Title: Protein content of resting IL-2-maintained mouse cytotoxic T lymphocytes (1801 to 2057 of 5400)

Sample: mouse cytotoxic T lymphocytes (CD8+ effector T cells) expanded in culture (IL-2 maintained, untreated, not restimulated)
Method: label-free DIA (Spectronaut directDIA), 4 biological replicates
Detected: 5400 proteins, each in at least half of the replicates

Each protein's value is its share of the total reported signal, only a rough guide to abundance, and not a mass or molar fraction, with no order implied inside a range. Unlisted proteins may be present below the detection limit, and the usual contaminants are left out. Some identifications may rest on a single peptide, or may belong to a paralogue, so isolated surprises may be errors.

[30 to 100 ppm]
Actin-binding LIM protein 1 (Ablim1); Complex I assembly factor ACAD9, mitochondrial (Acad9); Very long-chain specific acyl-CoA dehydrogenase, mitochondrial (Acadvl); Acyl-coenzyme A thioesterase 9, mitochondrial (Acot9); Adenosine deaminase (Ada); Gamma-adducin (Add3); Adenosine kinase (Adk); Arf-GAP domain and FG repeat-containing protein 1 (Agfg1); Protein ELYS (Ahctf1); Aldehyde dehydrogenase family 16 member A1 (Aldh16a1); Alpha-aminoadipic semialdehyde dehydrogenase (Aldh7a1); Dolichyl-phosphate beta-glucosyltransferase (Alg5); Anaphase-promoting complex subunit 1 (Anapc1); Ankyrin repeat and KH domain-containing 1 (Ankhd1); ADP-ribosylation factor GTPase-activating protein 2 (Arfgap2); Rho GTPase-activating protein 15 (Arhgap15); Rho guanine nucleotide exchange factor 7 (Arhgef7); Set1/Ash2 histone methyltransferase complex subunit ASH2 (Ash2l); Plasma membrane calcium-transporting ATPase 4 (Atp2b4); ATP synthase F(1) complex subunit epsilon, mitochondrial (Atp5f1e).
ATP synthase F(0) complex subunit k, mitochondrial (Atp5mk); V-type proton ATPase subunit H (Atp6v1h); Aurora kinase B (Aurkb); B-cell receptor-associated protein 29 (Bcap29); Pre-mRNA-splicing factor SPF27 (Bcas2); Branched-chain-amino-acid aminotransferase, cytosolic (Bcat1); Bromodomain-containing protein 3 (Brd3); Bromodomain-containing protein 4 (Brd4); Protein BUD31 homolog (Bud31); Bystin (Bysl); Calcium/calmodulin-dependent protein kinase type II subunit gamma (Camk2g); E3 ubiquitin-protein ligase CBL-B (Cblb); Coiled-coil domain-containing protein 124 (Ccdc124); PAT complex subunit CCDC47 (Ccdc47); CD2 antigen cytoplasmic tail-binding protein 2 (Cd2bp2); T-cell surface glycoprotein CD8 alpha chain (Cd8a); Pre-mRNA-processing factor 17 (Cdc40); CDK5 regulatory subunit-associated protein 3 (Cdk5rap3); Centromere-associated protein E (Cenpe); Centrosomal protein of 55 kDa (Cep55).
Ceramide synthase 2 (Cers2); Craniofacial development protein 1 (Cfdp1); Charged multivesicular body protein 2a (Chmp2a); Chromatin target of PRMT1 protein (Chtop); Anamorsin (Ciapin1); Protein CIP2A (Cip2a); CLIP-associating protein 2 (Clasp2); CCR4-NOT transcription complex subunit 9 (Cnot9); COP9 signalosome complex subunit 6 (Cops6); COP9 signalosome complex subunit 8 (Cops8); Oxygen-dependent coproporphyrinogen-III oxidase, mitochondrial (Cpox); Peroxisomal carnitine O-octanoyltransferase (Crot); Casein kinase I isoform alpha (Csnk1a1); Casein kinase II subunit alpha' (Csnk2a2); Cleavage stimulation factor subunit 1 (Cstf1); Protein CTLA-2-alpha (Ctla2a); Beta-catenin-like protein 1 (Ctnnbl1); Lysosomal protective protein (Ctsa); Cullin-5 (Cul5); CWF19-like protein 1 (Cwf19l1).
Cytochrome b-245 chaperone 1 (Cybc1); Dynactin subunit 3 (Dctn3); Probable ATP-dependent RNA helicase DDX20 (Ddx20); ATP-dependent RNA helicase DDX54 (Ddx54); 7-dehydrocholesterol reductase (Dhcr7); ATP-dependent RNA helicase DHX30 (Dhx30); ATP-dependent DNA/RNA helicase DHX36 (Dhx36); DnaJ homolog subfamily C member 3 (Dnajc3); Desmoplakin (Dsp); Delta(3,5)-Delta(2,4)-dienoyl-CoA isomerase, mitochondrial (Ech1); Endothelial differentiation-related factor 1 (Edf1); Polycomb protein EED (Eed); Eukaryotic translation elongation factor 1 epsilon-1 (Eef1e1); Elongation factor-like GTPase 1 (Efl1); Eukaryotic translation initiation factor 1A, X-chromosomal (Eif1ax); Translation initiation factor eIF2B subunit alpha (Eif2b1); Translation initiation factor eIF2B subunit beta (Eif2b2); Eukaryotic translation initiation factor 4 gamma 3 (Eif4g3); ETS-related transcription factor Elf-1 (Elf1); Elongator complex protein 2 (Elp2).
ER membrane protein complex subunit 1 (Emc1); Emerin (Emd); Epidermal growth factor receptor substrate 15 (Eps15); Epidermal growth factor receptor substrate 15-like 1 (Eps15l1); Exosome complex component MTR3 (Exosc6); Histone-lysine N-methyltransferase EZH2 (Ezh2); Ubiquitin-like FUBI-ribosomal protein eS30 fusion protein (Fau); Forkhead box protein K1 (Foxk1); Far upstream element (FUSE)-binding protein 3 (Fubp3); Glutamine amidotransferase-like class 1 domain-containing protein 3, mitochondrial (Gatd3); 1,4-alpha-glucan-branching enzyme (Gbe1); Golgi-specific brefeldin A-resistance guanine nucleotide exchange factor 1 (Gbf1); Guanylate-binding protein 2 (Gbp2); Rab GDP dissociation inhibitor alpha (Gdi1); Glucose-induced degradation protein 8 homolog (Gid8); GRB10-interacting GYF protein 2 (Gigyf2); Beta-galactosidase (Glb1); GEM-interacting protein (Gmip); Mannose-1-phosphate guanylyltransferase regulatory subunit alpha (Gmppa); Mannose-1-phosphate guanylyltransferase catalytic subunit beta (Gmppb).
Bifunctional UDP-N-acetylglucosamine 2-epimerase/N-acetylmannosamine kinase (Gne); Guanine nucleotide-binding protein-like 1 (Gnl1); Glycerol-3-phosphate dehydrogenase 1-like protein (Gpd1l); Glutathione S-transferase theta-2 (Gstt2); Glycogenin-1 (Gyg1); Histone H3.1 (H3c1); Hydroxyacyl-coenzyme A dehydrogenase, mitochondrial (Hadh); High mobility group protein B3 (Hmgb3); High mobility group nucleosome-binding domain-containing protein 5 (Hmgn5); Hippocalcin-like protein 1 (Hpcal1); Gamma-interferon-inducible lysosomal thiol reductase (Ifi30); Interferon regulatory factor 2-binding protein 2 (Irf2bp2); Interferon regulatory factor 4 (Irf4); Interferon-stimulated gene 20 kDa protein (Isg20); Isochorismatase domain-containing protein 1 (Isoc1); Kinesin-like protein KIF2C (Kif2c); Kinectin (Ktn1); Endoribonuclease LACTB2 (Lactb2); La-related protein 7 (Larp7); Ribosomal biogenesis protein LAS1L (Las1l).
Mitochondrial proton/calcium exchanger protein (Letm1); Lysophospholipid acyltransferase 5 (Lpcat3); Protein LSM12 (Lsm12); T-lymphocyte surface antigen Ly-9 (Ly9); Epididymis-specific alpha-mannosidase (Man2b2); Mitogen-activated protein kinase 14 (Mapk14); Mitogen-activated protein kinase 3 (Mapk3); Serine/threonine-protein kinase MARK2 (Mark2); Methionine adenosyltransferase 2 subunit beta (Mat2b); 7SK snRNA methylphosphate capping enzyme (Mepce); Mortality factor 4-like protein 1 (Morf4l1); U3 small nucleolar ribonucleoprotein protein MPP10 (Mphosph10); Small ribosomal subunit protein mS33 (Mrps33); Metallothionein-1 (Mt1); Diphosphomevalonate decarboxylase (Mvd); Myeloid-derived growth factor (Mydgf); Unconventional myosin-XVIIIa (Myo18a); NAD(P)H-hydrate epimerase (Naxe); BOS complex subunit NCLN (Ncln); Nicastrin (Ncstn).
NADH dehydrogenase [ubiquinone] 1 alpha subcomplex subunit 10, mitochondrial (Ndufa10); NADH dehydrogenase [ubiquinone] 1 alpha subcomplex subunit 13 (Ndufa13); Cytochrome c oxidase subunit NDUFA4 (Ndufa4); NADH dehydrogenase [ubiquinone] 1 alpha subcomplex subunit 8 (Ndufa8); NADH dehydrogenase [ubiquinone] 1 alpha subcomplex subunit 9, mitochondrial (Ndufa9); NADH dehydrogenase [ubiquinone] 1 beta subcomplex subunit 11, mitochondrial (Ndufb11); NADH dehydrogenase [ubiquinone] iron-sulfur protein 3, mitochondrial (Ndufs3); NADH dehydrogenase [ubiquinone] flavoprotein 2, mitochondrial (Ndufv2); Peptide-N(4)-(N-acetyl-beta-glucosaminyl)asparagine amidase (Ngly1); 60S ribosome subunit biogenesis protein NIP7 homolog (Nip7); Normal mucosa of esophagus-specific gene 1 protein (Nmes1); Nucleolar complex protein 2 homolog (Noc2l); Nucleolar protein 11 (Nol11); H/ACA ribonucleoprotein complex subunit 3 (Nop10); Nucleolar protein 14 (Nop14); Nucleolar protein 16 (Nop16); GTPase NRas (Nras); Cytosolic Fe-S cluster assembly factor NUBP1 (Nubp1); Cytosolic Fe-S cluster assembly factor NUBP2 (Nubp2); NudC domain-containing protein 1 (Nudcd1).
Nuclear pore complex protein Nup85 (Nup85); Deubiquitinase OTUD6B (Otud6b); Poly(A) polymerase alpha (Papola); Protein mono-ADP-ribosyltransferase PARP14 (Parp14); Lymphokine-activated killer T-cell-originated protein kinase (Pbk); Protein polybromo-1 (Pbrm1); [Pyruvate dehydrogenase (acetyl-transferring)] kinase isozyme 3, mitochondrial (Pdk3); Pyridoxal kinase (Pdxk); Protein pelota homolog (Pelo); Membrane-associated progesterone receptor component 2 (Pgrmc2); PHD finger protein 6 (Phf6); Phosphatidylinositol 4-kinase alpha (Pi4ka); Phosphatidylinositol 3-kinase regulatory subunit alpha (Pik3r1); Proteolipid protein 2 (Plp2); Pyridoxal phosphate homeostasis protein (Plpbp); Mitochondrial-processing peptidase subunit beta (Pmpcb); RNA-binding protein PNO1 (Pno1); Polymerase delta-interacting protein 3 (Poldip3); DNA-directed RNA polymerase I subunit RPA1 (Polr1a); Processing of 1, ribonuclease P/MRP family, (S. cerevisiae) (Pop1).
Protein phosphatase 1 regulatory subunit 14B (Ppp1r14b); Serine/threonine-protein phosphatase 2A 56 kDa regulatory subunit (Ppp2r5d); Protein phosphatase 3 catalytic subunit alpha (Ppp3ca); Serine/threonine-protein phosphatase 4 regulatory subunit 3A (Ppp4r3a); Serine/threonine-protein phosphatase 6 catalytic subunit (Ppp6c); DNA primase small subunit (Prim1); DNA primase large subunit (Prim2); Phosphoribosyl pyrophosphate synthase-associated protein 1 (Prpsap1); Proteasome inhibitor PI31 subunit (Psmf1); Proteasome assembly chaperone 2 (Psmg2); Small ribosomal subunit protein mS39 (Ptcd3); Prostaglandin reductase 1 (Ptgr1); Pyrroline-5-carboxylate reductase 1, mitochondrial (Pycr1); KH domain-containing RNA-binding protein QKI (Qki); Rab GTPase-binding effector protein 2 (Rabep2); Rho-related GTP-binding protein RhoF (Rhof); Telomere-associated protein RIF1 (Rif1); Ribonuclease H2 subunit A (Rnaseh2a); Replication protein A 14 kDa subunit (Rpa3); Ribosome production factor 2 homolog (Rpf2).
Regulation of nuclear pre-mRNA domain-containing protein 1B (Rprd1b); Ribosomal RNA processing protein 1 homolog A (Rrp1); Small COPII coat GTPase SAR1A (Sar1a); Ribosome maturation protein SBDS (Sbds); Protein strawberry notch homolog 1 (Sbno1); Retinoid-inducible serine carboxypeptidase (Scpep1); Succinate dehydrogenase [ubiquinone] cytochrome b small subunit, mitochondrial (Sdhd); Signal peptidase complex catalytic subunit SEC11A (Sec11a); Actin-histidine N-methyltransferase (Setd3); Endophilin-A2 (Sh3gl1); SHC SH2 domain-binding protein 1 (Shcbp1); Superkiller complex protein 2 (Skic2); Tricarboxylate transport protein, mitochondrial (Slc25a1); Equilibrative nucleoside transporter 1 (Slc29a1); Sperm-associated antigen 7 (Spag7); C-Jun-amino-terminal kinase-interacting protein 4 (Spag9); Sequestosome-1 (Sqstm1); Single-stranded DNA-binding protein, mitochondrial (Ssbp1); Serine/threonine-protein kinase 17B (Stk17b); Striatin (Strn).
Threonine--tRNA ligase 2, cytoplasmic (Tars3); TBC1 domain family member 1 (Tbc1d1); TBC1 domain family member 15 (Tbc1d15); FAST kinase domain-containing protein 4 (Tbrg4); tRNA (guanine(6)-N(2))-methyltransferase THUMP3 (Thumpd3); Mitochondrial import inner membrane translocase subunit Tim13 (Timm13); Mitochondrial import inner membrane translocase subunit TIM50 (Timm50); Thymidine kinase, cytosolic (Tk1); Transmembrane 9 superfamily member 3 (Tm9sf3); Transmembrane emp24 domain-containing protein 9 (Tmed9); Mitochondrial import receptor subunit TOM22 homolog (Tomm22); Transformer-2 protein homolog alpha (Tra2a); Tumor necrosis factor receptor type 1-associated DEATH domain protein (Tradd); Pachytene checkpoint protein 2 homolog (Trip13); Tubulin alpha chain-like 3 (Tubal3); Thioredoxin domain-containing protein 17 (Txndc17); Ubiquitin-conjugating enzyme E2 Z (Ube2z); Ubiquitin-like protein 4A (Ubl4a); Ubiquitin-like protein 5 (Ubl5); Ubiquitin recognition factor in ER-associated degradation protein 1 (Ufd1).
E3 UFM1-protein ligase 1 (Ufl1); UTP--glucose-1-phosphate uridylyltransferase (Ugp2); Cytochrome b-c1 complex subunit 6, mitochondrial (Uqcrh); Protein VAC14 homolog (Vac14); Vacuolar protein-sorting-associated protein 36 (Vps36); Vacuolar protein sorting-associated protein 52 homolog (Vps52); Vacuolar protein sorting-associated protein VTA1 homolog (Vta1); von Willebrand factor A domain-containing protein 5A (Vwa5a); Actin-binding protein WASF2 (Wasf2); WW domain-binding protein 11 (Wbp11); WD repeat-containing protein 18 (Wdr18); WD repeat-containing protein 44 (Wdr44); X-ray repair cross-complementing protein 6 (Xrcc6); ATP-dependent zinc metalloprotease YME1L1 (Yme1l1); YTH domain-containing family protein 3 (Ythdf3); Zinc finger CCCH domain-containing protein 15 (Zc3h15); Zinc finger CCHC domain-containing protein 8 (Zcchc8).